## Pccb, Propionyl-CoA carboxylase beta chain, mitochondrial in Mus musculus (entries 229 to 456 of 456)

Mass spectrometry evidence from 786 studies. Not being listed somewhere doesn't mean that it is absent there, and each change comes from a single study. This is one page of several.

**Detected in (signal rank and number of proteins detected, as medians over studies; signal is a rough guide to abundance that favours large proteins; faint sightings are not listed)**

Th17 cells: rank 2300 of 6000 (1 study)
cancer-associated fibroblasts: rank 2200 of 5500 (1 study)
activated CD4+ T cells: rank 2000 of 4600 (2 studies, 1600 to 2400)
forebrain excitatory neurons: rank 2000 of 4700 (1 study)
bEnd.3 cells: rank 2200 of 5300 (2 studies, 2000 to 2300)
NCU10K cells: rank 1800 of 3600 (1 study)
bone marrow: rank 2000 of 4400 (4 studies, 1500 to 2800)
T cells: rank 2400 of 6100 (3 studies, 1900 to 3500)
fetal liver HSPCs: rank 1900 of 3800 (1 study)
MIN6 cells: rank 2300 of 5600 (2 studies, 1000 to 3500)
hippocampal CA pyramidal cell layer: rank 1900 of 3800 (1 study)
somites: rank 2700 of 7500 (1 study)
retina: rank 2100 of 4500 (10 studies, middle half 1700 to 2700)
CD4+ T cells: rank 2600 of 7100 (7 studies, 1600 to 2900)
CD8+ T cells: rank 2500 of 6800 (10 studies, middle half 1800 to 2700)
calvarial osteoblasts: rank 2200 of 4800 (1 study)
dentate gyrus granule cell layer: rank 1900 of 3700 (1 study)
natural killer cells: rank 2100 of 4600 (2 studies, 1800 to 2400)
lung neutrophils: rank 2000 of 4000 (2 studies, 1200 to 2800)
posterior presomitic mesoderm: rank 2700 of 7400 (1 study)
anterior presomitic mesoderm: rank 2800 of 7500 (1 study)
spleen T cells: rank 1900 of 3300 (1 study)
back skin: rank 2000 of 3600 (1 study)
immortalized macrophages: rank 2400 of 4900 (1 study)
Ba/F3 cells: rank 2400 of 4900 (3 studies, 1900 to 2400)
pancreatic epithelial cells: rank 2500 of 5400 (1 study)
inhibitory forebrain neurons: rank 2100 of 3800 (1 study)
activated splenocytes: rank 2400 of 5000 (1 study)
neocortex: rank 2400 of 5100 (1 study)
embryonic fibroblasts: rank 2800 of 6500 (18 studies, middle half 2200 to 3000)
retinal progenitor cells: rank 2400 of 4700 (1 study)
NIH-3T3 cells: rank 2600 of 5300 (6 studies, 2000 to 4000)
primary myoblasts: rank 2600 of 5000 (2 studies, 1900 to 3200)
LLC cells: rank 2700 of 5500 (1 study)
granulosa cells: rank 2100 of 3200 (1 study)
Th2 cells: rank 3200 of 7200 (2 studies, 2500 to 3800)
bone marrow pro/pre-B cells: rank 2400 of 4200 (1 study)
Neuro-2a cells: rank 3200 of 6900 (3 studies, 2400 to 3500)
J774A.1 cells: rank 2900 of 5900 (1 study)
head: rank 2900 of 5800 (1 study)
hippocampal graft (Homo sapiens with Mus musculus): rank 3400 of 7600 (1 study)
bone marrow monocytes: rank 2500 of 4100 (1 study)
osteoclasts: rank 2300 of 3400 (1 study)
NSC-34 cells: rank 3100 of 6300 (1 study)
lens: rank 2200 of 3200 (1 study)
BMA3.1A7 cells: rank 3000 of 5500 (1 study)
cytotoxic T cells: rank 3400 of 6600 (5 studies, 2700 to 3700)
kidney medullary cells: rank 2700 of 4200 (1 study)
pluripotent stem cells: rank 3500 of 7000 (1 study)
MutuDC cells: rank 3400 of 6400 (1 study)
pancreatic cancer organoids: rank 3000 of 5100 (1 study)
bone marrow neutrophils: rank 2600 of 3700 (2 studies, 2400 to 2800)
embryonic stem cells: rank 3200 of 5600 (15 studies, middle half 2700 to 3400)
MEF cells: rank 3100 of 5100 (1 study)
BV-2 cells: rank 3700 of 7100 (2 studies, 3500 to 4000)
blood myeloid cells: rank 3400 of 6000 (1 study)
LM3 cells: rank 3400 of 5800 (1 study)
Hoxb8 progenitor cells: rank 3100 of 4800 (1 study)
E0771 cells: rank 3600 of 6000 (1 study)
γδT17 cells: rank 3600 of 6100 (1 study)
mIMCD-3 cells: rank 3200 of 4700 (1 study)
gastruloids: rank 3400 of 5000 (1 study)
spermatogonia: rank 4300 of 7300 (1 study)
mast cells: rank 4400 of 6600 (1 study)

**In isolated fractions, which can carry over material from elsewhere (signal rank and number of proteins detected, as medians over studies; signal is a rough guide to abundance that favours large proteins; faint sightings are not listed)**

kidney tubular epithelial cells, mitochondria: rank 59 of 1400 (1 study)
brown adipose tissue, mitochondria: rank 68 of 1100 (7 studies, 45 to 100)
kidney, extracted fraction: rank 130 of 2300 (1 study)
liver, cytoplasm: rank 240 of 6600 (1 study)
brown adipocytes, mitochondria: rank 170 of 3200 (1 study)
kidney, mitochondria: rank 120 of 1100 (2 studies, 100 to 130)
liver, extracellular vesicles: rank 160 of 1400 (1 study)
liver, mitochondria: rank 190 of 1600 (9 studies, middle half 170 to 290)
heart, mitochondria: rank 160 of 1100 (13 studies, middle half 140 to 180)
skeletal muscle, mitochondria: rank 140 of 800 (2 studies, 130 to 150)
heart left ventricle, soluble fraction: rank 310 of 3800 (1 study)
heart, membranes: rank 340 of 3800 (2 studies, 270 to 420)
skeletal muscle, cytosol: rank 220 of 1500 (1 study)
mesothelial cells, membranes: rank 490 of 6000 (1 study)
brain, mitochondria: rank 320 of 2400 (3 studies, 250 to 400)
liver, nuclear extract: rank 540 of 6500 (1 study)
liver, membranes: rank 420 of 3500 (1 study)
kidney, nuclear extract: rank 610 of 7200 (1 study)
striatum, synaptic mitochondria: rank 230 of 1000 (1 study)
bone marrow, membranes: rank 700 of 8500 (1 study)
M1 myeloid leukemia cells, cell surface: rank 250 of 990 (1 study)
small intestinal epithelial cells, membranes: rank 670 of 6400 (1 study)
cerebral cortex, synaptoneurosomes: rank 630 of 5500 (2 studies, 530 to 740)
gonadal white adipocytes, culture medium: rank 720 of 6900 (1 study)
heart, decellularized extracellular matrix: rank 450 of 2600 (1 study)
brain microvessels, microvascular fragments: rank 880 of 9100 (1 study)
hippocampus, synaptosomes: rank 650 of 4800 (5 studies, 360 to 760)
gastrocnemius muscle, soluble fraction: rank 640 of 4300 (1 study)
prefrontal cortex, synaptic membranes: rank 570 of 3100 (1 study)
cerebral cortex, synaptosomes: rank 850 of 6400 (2 studies, 630 to 1100)
brain, synaptic vesicles: rank 600 of 3100 (1 study)
striatum, synaptic membranes: rank 610 of 3000 (1 study)
hippocampus, FACS-sorted mossy fiber synaptosomes: rank 560 of 2400 (1 study)
synaptosomes: rank 640 of 3000 (1 study)
skeletal muscle, soluble fraction: rank 650 of 3100 (1 study)
hippocampus, synaptic membranes: rank 640 of 2900 (1 study)
retina, membranes: rank 860 of 4200 (1 study)
pancreas, soluble fraction: rank 870 of 4000 (1 study)
primary hepatocytes, insoluble fraction: rank 650 of 2200 (1 study)
lung, nuclear extract: rank 1200 of 7400 (1 study)
hippocampus, P2 membrane fraction: rank 770 of 2900 (1 study)
cerebellum, synaptic membranes: rank 800 of 3000 (1 study)
brain, membranes: rank 880 of 3700 (4 studies, 270 to 970)
primary hepatocytes, culture medium: rank 810 of 2900 (1 study)
striatum, synaptosomes: rank 1300 of 7800 (1 study)
frontal cortex, synaptosomes: rank 840 of 3000 (1 study)
cortical neuron soma, soma: rank 1300 of 5800 (1 study)
brain, synaptoneurosomes: rank 1200 of 4300 (1 study)
inferior colliculus, synaptosome-enriched P2 fraction: rank 1400 of 4700 (1 study)

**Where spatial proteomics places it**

mitochondrion: cortical neurons, E14TG2a cells, RAW264.7 cells

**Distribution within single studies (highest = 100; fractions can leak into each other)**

brown adipose tissue mitochondria 100, kidney mitochondria 48, liver mitochondria 39, heart mitochondria 38
left ventricle 100, right ventricle 99, right atrium 48, left atrium 48
kidney 100, liver 64, brain 32
kidney 100, lung 24, spleen 2, thymus 1
microglia 100, cultured microglia 79, BV-2 cells 22
kidney 100, liver 76, brain 32
heart 100, kidney 52, subcutaneous white adipose tissue 44, gonadal adipose tissue 43, down to bone marrow 4
fractions of 4T1 cells: motile vesicles 100, 2800 g pellet 50, blebbisomes 40, large extracellular vesicles 10, down to small extracellular vesicles 2

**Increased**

secreted proteins in concentrated culture supernatant of mouse 9091 pancreatic cancer cells | trametinib plus nintedanib (7 days) vs untreated | 4.4× (n=3)
mouse Ba/F3 cells expressing FLT3-ITD with the insertion in the juxtamembrane domain | quizartinib (24 h) vs untreated | 1.9× (n=4)
single pre-implantation mouse embryos | mTOR inhibitor (5 days) vs normal E4.5 | 1.5× (n=4)
sorted CD45-intermediate B220-intermediate IgM-negative pro- and pre-B cell precursors from bone marrow of mice | leukemia with homozygous mutant IL7R vs control pro/pre-B cells | 1.6× (n=3)
brain of C57BL/6J mice | 4 weeks vs 1 week of age | 2.3× (n=9)
brown adipose tissue of mice | 12 weeks high-fat diet vs chow diet, in wild type | 1.4× (n=4)
C2C12 mouse myoblast cells | Zbed6 knockout vs wild type | 1.7×
mouse embryonic fibroblasts and early iPSC colonies during reprogramming with Yamanaka factors | CYLD-deficient vs wild-type, day 4 of reprogramming | 1.5× (n=3)
immortalized mouse embryonic fibroblasts | Lonp1 siRNA knockdown (48 h) vs non-targeting siRNA | 1.8× (n=3)
immortalized mouse embryonic fibroblasts | Clpp knockout plus Lonp1 knockdown vs control | 2.1× (n=3)
immortalized mouse embryonic fibroblasts | Lonp1 siRNA knockdown vs non-targeting siRNA, both in Clpp knockout cells | 1.7× (n=3)
mouse EPP2 pancreatic cancer cells with doxycycline-induced Cas9 | Ctu1 knockout vs control, both with 50 nM rapamycin | 1.5× (n=5)
mouse EPP2 pancreatic cancer cells with doxycycline-induced Cas9 | Elp3 knockout vs control, both with 50 nM rapamycin | 1.5× (n=5)
mouse embryonic stem cell-derived gastruloids | 96 h vs 0 h | 1.6× (n=3)
mouse embryonic stem cell-derived gastruloids | 120 h vs 0 h | 1.8× (n=3)
mouse embryonic stem cell-derived gastruloids | 72 h vs 0 h | 1.6× (n=3)
paraffin-embedded ileum of female C57BL/6 mice | 7 weeks vs 5 weeks after Schistosoma mansoni infection | quantified only in week 7 infected (n=3)
kidney of C57BL/6J mice | 4 weeks vs 1 week of age | 4.3× (n=10)
liver of C57BL/6J mice | 4 weeks vs 1 week of age | 1.5× (n=10)
cytoplasmic fraction of livers from 3-month-old C57BL/6 mice | p62 T352A knock-in vs p62 wild type, both with hepatocyte Atg7 knockout | 1.6×
allograft tumors of mouse melanoma cells grown in C57BL/6 mice | Ndufs4 knockout vs non-targeting control | 1.5× (n=4)
oocyte-like cells (mini-oocytes) induced in culture from mouse embryonic stem cells vs fully grown oocytes collected from ovaries of mice | 4F mini-oocytes (day 21) vs in vivo fully grown oocytes | 1.9× (n=3)
primary hepatocytes isolated from liver of adult male C57BL/6NTac mice and 2D-cultured vs liver of adult male C57BL/6NTac mice | 24 h 2D culture of primary hepatocytes vs whole liver | 6.4× (n=8)
YFP-high sorted Purkinje neurons of mice | Mfn2 knockout vs control, at 8 weeks | 1.6× (n=3)
subcutaneous white adipose tissue of male C57BL/6J mice | cold (5 °C) vs thermoneutral (30 °C), 3 weeks | 3.2× (n=5)
testis of 11-month-old male mice | human aromatase overexpression (AROM+) vs wild type | 1.6× (n=3)
testes of adult mice | Mov10l1 conditional knockout vs littermate control | 2× (n=5)
white adipose tissue of mice | 5% protein vs 20% protein diet, both high-carbohydrate, wild type | 1.8× (n=4)

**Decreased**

3T3-L1 adipocytes differentiated in culture | Lactobacillus reuteri lysate vs untreated, day 8 of differentiation | 1.8× (n=4)
primary B cells from mouse lymph nodes, activated in culture | LPS + IL-4 stimulation vs naive | 1.6× (n=3)
primary B cells from mouse lymph nodes | activated vs naive | 1.8× (n=3)
B cells purified from lymph nodes of adult C57BL/6 mice | anti-IgM + anti-CD40 (40 h) vs naive | 1.6× (n=3)
B cells purified from lymph nodes of adult C57BL/6 mice | anti-IgM + anti-CD40 + IL-4 (40 h) vs naive | 1.7× (n=3)
B cells purified from lymph nodes of adult C57BL/6 mice | anti-IgM + IL-4 (40 h) vs naive | 1.6× (n=3)
CD8+ T cells from wild-type mice | CD3/CD28 stimulation for 48 h vs not stimulated, Foxk1 knockout | 1.8× (n=4)
isolated colonic epithelial cells of mice | Citrobacter rodentium infection (14 days) vs uninfected, in epithelial Dhps-deleted mice | 1.9× (n=3)
EpCAM+ colonic epithelial cells sorted from distal colon of C57BL/6 mice | wild-type C. rodentium-attached cells (6 dpi) vs uninfected | 2.4× (n=3)
EpCAM+ colonic epithelial cells sorted from distal colon of C57BL/6 mice | CRM12 C. rodentium-attached cells (6 dpi) vs uninfected | 1.8× (n=3)
in vitro activated cytotoxic T lymphocytes from mouse, maintained in IL-2 | Usp30 knockout vs wild type, IL-2 maintained | 2.5× (n=4)
in vitro activated cytotoxic T lymphocytes from mouse, maintained in IL-2 | Usp30 knockout vs wild type, both restimulated with anti-CD3 for 4.5 h | 2.8× (n=4)
in vitro activated cytotoxic T lymphocytes from mouse, maintained in IL-2 | Usp30 knockout vs wild type, both restimulated with anti-CD3 for 4.5 h plus cycloheximide | 3× (n=4)
mouse embryonic stem cells (E14TG2a) differentiated towards epiblast-like cells | 48 h of epiblast-like cell induction vs untreated | 1.7× (n=4)
mouse embryonic stem cells (E14TG2a) differentiated towards epiblast-like cells | 72 h of epiblast-like cell induction vs untreated | 1.7× (n=4)
mouse E14Tg2a embryonic stem cells | serum/LIF steady state vs 2iL ground state | 1.9× (n=3)
mouse E14Tg2a embryonic stem cells | epiblast-like stem cells (72 h) vs 2iL ground state | 2.4× (n=3)
mouse E14Tg2a embryonic stem cells | 2iL to serum/LIF for 1 day vs 2iL | 1.7× (n=3)
mouse E14Tg2a embryonic stem cells | 2iL to serum/LIF for 3 days vs 2iL | 2.4× (n=3)
mouse E14Tg2a embryonic stem cells | 2iL to serum/LIF for 7 days vs 2iL | 2.5× (n=3)
epididymal visceral white adipose tissue of mice | 8 weeks high-fat diet vs 8 weeks regular chow | 5.1× (n=5)
epididymal visceral white adipose tissue of mice | 4 weeks high-fat diet then 4 weeks chow vs 8 weeks regular chow | 5× (n=5)
medium conditioned for 24 h by gonadal white adipose tissue adipocytes from high-fat-diet-fed mice | medium from Atg7 knockout adipocytes vs medium from wild type adipocytes, both on high-fat diet | 1.9× (n=4)
hearts of 26-day-old Bud23 fl/fl mice | Bud23 knockout (Mck-Cre) vs Cre-negative littermate control | 1.8× (n=3)
heart tissue of mice | heterozygous Chchd10 mutant knock-in vs wild type | 2.1× (n=4)
immortalized adult-derived mouse microglial (IMG) cells | LPS (24 h) vs untreated, in wild type cells | 1.6× (n=3)
immortalized bone-marrow-derived macrophages from mice | Pam3CSK4 (100 ng/mL, 6 h) vs untreated | 3.4× (n=3)
immortalized bone-marrow-derived macrophages from mice | Pam3CSK4 priming then transfected Kdo2-lipid A vs untreated | 5× (n=3)
immortalized bone-marrow-derived macrophages from mice | Pam3CSK4 priming then transfected lipid IVa vs untreated | 2.5× (n=3)
immortalized mouse macrophages (wild type) | LPS (6 h) vs untreated | 1.7× (n=3)
intestinal epithelial cells isolated from the colon of mice | wild-type Citrobacter rodentium infection vs uninfected | 1.7× (n=2)
kidney of adult mice | unilateral ureteral obstruction vs sham operation | 5.2× (n=5)
liver of C57BL/6N-background mice | Apc/Smad4 intestinal cancer cachexia vs wild-type littermates, males | 1.5× (n=2)
liver of adult C57BL/6 mice | NRF1 knockout vs control | 1.6× (n=12)
livers of adult female mice after 24 h fasting | hepatocyte Tsc1 knockout with RagA GTP vs wild type | 1.7× (n=4)
cytoplasmic fraction of livers from 3-month-old C57BL/6 mice | hepatocyte-specific Atg7 knockout vs control | 1.6×
lung tissue of mice | bleomycin-induced fibrosis at day 28 vs healthy day 0 | 1.7× (n=4)
lung of adult C57BL/6J mice | bleomycin (21 days) vs PBS, in wild type | 1.3× (n=3)
quiescent primary lung fibroblasts from mice, grown to confluence in culture | 32 °C vs 37 °C, both in 350 mOsm/l medium | 1.4× (n=2)
matrix vesicles isolated from extracellular matrix of MC3T3-E1 mouse osteoblast cultures | day 21 vs day 7 of osteogenic differentiation | 1.8× (n=3)
SILAC heavy-labelled mouse MIN6 insulinoma cells | lean-mouse adipocyte EVs (ultracentrifugation) vs vehicle | 1.6× (n=4)
SILAC heavy-labelled mouse MIN6 insulinoma cells | obese-mouse adipocyte EVs (ultracentrifugation) vs vehicle | 1.6× (n=4)
right ventricle of mice | Pkp2 conditional knockout vs control | 1.5× (n=5)
right ventricle of adult mice | high-fat diet, L-NAME and chronic hypoxia vs standard chow diet | 1.5× (n=4)
24 h urine collections from adult LRP2(fl/fl);apoE-Cre mice | proximal tubule megalin deletion vs Cre-negative control, before cardiac arrest and CPR | 4.7× (n=2)

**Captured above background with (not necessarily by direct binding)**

APEX2 proximity-labelling streptavidin pull-downs from mouse C2C12 myoblasts | Twinkle-K320E-APEX2 vs empty vector | 2.3× (n=3)
streptavidin pull-downs of BirA*-fusion proximity labeling in mouse embryonic fibroblasts (MEFs) | BirA*-Roquin-1 pull-down vs BirA* alone | 2.1× (n=4)
streptavidin pull-downs from mouse IMCD3 cells expressing BioID2 fusion constructs | cilia-targeted BioID2 vs BioID2 alone, in Dlg1 knockout cells | 2× (n=6, technical repeats)
streptavidin pull-downs of mitochondrial proximity-labeled proteins from dissociated kidney cells of healthy C57BL/6 mice | photocatalyst CAT-S labeling vs no-catalyst control | 2.1× (n=3)
antibody-guided proximity-labeling pull-downs from mouse RAW264.7 macrophage cells | SSBP1 antibody vs PABPC1 antibody | 3.7× (n=3)

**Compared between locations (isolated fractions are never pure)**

extracellular vesicles from mouse 4T1 breast cancer cells | MoVes vs small EVs | 41× higher (n=3)
extracellular vesicles from mouse 4T1 breast cancer cells | MoVes vs large EVs | 8.6× higher (n=3)
Mus musculus | abscess interface vs cortex, 10 days post infection | 17× lower (n=2)
Mus musculus brain | MDVs vs parental mitochondria, PINK1 wild-type | 3.8× lower (n=3)
Mus musculus brain | MDVs vs parental mitochondria, PINK1 knockout | 3.2× lower (n=3)
Mus musculus brain | pericentric heterochromatin vs whole nuclei, brain | quantified only in brain nuclei (n=3)
Mus musculus | brain capillary fraction vs whole brain lysate | 2.4× higher (n=4)
Mus musculus | isolated brain endothelial cells vs full brain tissue | 2.5× higher (n=4)
Mus musculus | dorsal spinal cord vs dorsal root ganglia | 1.6× higher (n=6)
Mus musculus mitochondria | heart vs brown adipose tissue | 2.3× lower (n=5)
Mus musculus | kidney vs brain | 3.1× higher (n=2)
Mus musculus | abscess vs cortex, 4 days post infection | 5.2× lower (n=3)
Mus musculus | abscess vs cortex, 10 days post infection | 19× lower (n=2)
heart tissue of mice | left atrium vs left ventricle | 1.9× lower (n=3)
hepatocytes sorted by CD73 and E-cadherin from mouse liver | lobule layer 8 vs lobule layer 1 | 1.7× higher (n=5)
Mus musculus | liver vs brain | 2× higher (n=2)
Mus musculus liver | pericentric heterochromatin vs whole nuclei, liver | quantified only in liver nuclei (n=3)
Mus musculus | liver vs brain | 2.4× higher (n=2)
Mus musculus | lung vs kidney | 4.4× lower (n=3)
Mus musculus nuclear extract | lung vs liver, ZT7 | 1.9× lower (n=3)
Mus musculus nuclear extract | lung vs liver, ZT10 | 3.7× lower (n=3)
Mus musculus | podocytes vs endothelial cells | 1.9× higher (n=5)
Mus musculus | outer nuclear layer vs photoreceptor segments, in control mice | 8.3× lower (n=6)
heart tissue of mice | right atrium vs right ventricle | 2.1× lower (n=3)
myosin-heavy-chain-immunolabeled, laser-microdissected skeletal muscle fibers from soleus and tibialis anterior of wild-type mice | type IIb vs type I fibers | 1.6× higher (n=15)
Mus musculus | telencephalon vs cerebellum | 1.9× higher (n=4)
Mus musculus | thymus vs spleen | 2.3× lower (n=3)